**LPE 26:1**

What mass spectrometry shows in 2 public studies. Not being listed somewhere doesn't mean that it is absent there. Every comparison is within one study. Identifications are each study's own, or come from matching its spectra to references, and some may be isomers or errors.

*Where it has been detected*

A549 cells (Homo sapiens)  1 study
A549 cells (Homo sapiens with Rickettsia parkeri)  1 study
MIA PaCa-2 cells (Homo sapiens)  1 study